**RVB1 – RuvB-like protein 1, Saccharomyces cerevisiae [Q03940]**

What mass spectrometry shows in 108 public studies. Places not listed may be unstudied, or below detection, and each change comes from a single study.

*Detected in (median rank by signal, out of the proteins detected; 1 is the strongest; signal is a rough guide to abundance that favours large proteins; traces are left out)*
* cultured cells; #470 of 2900 (89 studies, middle half 410 to 560)
* meiotic cells; #640 of 2600 (1 study)
* colonies; #840 of 2500 (1 study)

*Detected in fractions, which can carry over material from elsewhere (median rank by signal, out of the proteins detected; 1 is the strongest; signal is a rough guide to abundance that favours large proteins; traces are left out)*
* cultured cells, chromatin; #78 of 4300 (2 studies, 59 to 96)
* cultured cells, ribosomes; #150 of 1900 (1 study)
* cultured cells, nucleus; #260 of 3400 (2 studies, 250 to 270)
* cultured cells, insoluble fraction; #410 of 3000 (2 studies, 370 to 450)
* cultured cells, size-exclusion fraction 5 (high molecular weight); #180 of 610 (1 study)
* cultured cells, mitochondria; #410 of 2900 (4 studies, 380 to 780)
* cultured cells, soluble fraction; #390 of 2700 (3 studies, 340 to 470)
* cultured cells, polysome fraction F2 (disomes); #260 of 920 (1 study)
* cultured cells, 24,000 g pellet; #660 of 3400 (1 study)
* cultured cells, vacuoles; #440 of 1600 (2 studies, 320 to 570)
* cultured cells, 1,000 g pellet; #710 of 3900 (1 study)
* cultured cells, cytosol; #580 of 2600 (1 study)
* cultured cells, 78,000 g pellet; #660 of 2800 (1 study)
* cultured cells, ER membranes, Rtn1 immunoisolation; #610 of 2300 (1 study)
* cultured cells, 12,000 g pellet; #770 of 3600 (1 study)
* cultured cells, 3,000 g pellet; #800 of 3900 (1 study)
* cultured cells, crude membranes; #790 of 3500 (1 study)
* cultured cells, ER membranes, Elo3 immunoisolation; #620 of 2100 (1 study)
* cultured cells, 6,000 g pellet; #850 of 4000 (1 study)
* cultured cells, vacuolar membrane; #710 of 2600 (1 study)

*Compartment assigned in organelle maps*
* nucleus; yeast cells

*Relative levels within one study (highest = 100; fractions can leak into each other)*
* fractions of cultured cells: whole 100, crude membranes 74, carbonate-washed membranes 54, ER membranes, Rtn1 immunoisolation 53
* fractions of cultured cells: 100 kDa filter retentate 100, 50 kDa filter retentate 42, 30 kDa filter retentate 39

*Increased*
* nitrogen limitation (C/N 50) vs carbon limitation [Saccharomyces cerevisiae chemostat cultures at dilution rate 0.2 per hour]: 2.1× (n=2)
* nitrogen limitation (C/N 115) vs carbon limitation [Saccharomyces cerevisiae chemostat cultures at dilution rate 0.2 per hour]: 2.3× (n=2)
* 42 °C for 60 min vs 25 °C, Hsf1-depleted Msn2/4-deleted cells [Saccharomyces cerevisiae cells]: 1.5× (n=3)

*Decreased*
* 46 °C for 10 min vs 25 °C [soluble fraction of Saccharomyces cerevisiae cultures]: 1.7× (n=3)
* Zeocin vs untreated, in wild-type cells [chromatin fraction of alpha-factor G1-arrested Saccharomyces cerevisiae cells]: 2.4× (n=3)

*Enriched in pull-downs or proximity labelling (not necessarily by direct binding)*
* Taf2-Flag pull-down vs untagged strain [anti-FLAG pull-downs from Saccharomyces cerevisiae cells]: 3.2× (n=3)
* wild-type uS5-FTP pull-down vs FTP alone [FTP affinity purifications from Saccharomyces cerevisiae cells]: quantified only in uS5 wild type (n=4)
* Phb2-FLAG pull-down vs untagged wild-type control, LDS elution [anti-FLAG pull-downs from lysed mitochondria of Saccharomyces cerevisiae]: 5.9× (n=3)

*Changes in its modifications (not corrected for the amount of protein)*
* S16 phosphorylation (Q03940): nitrogen starvation vs exponential growth, wild type [Saccharomyces cerevisiae wild-type cells grown in synthetic dextrose complete medium]: 3.4× lower (n=6)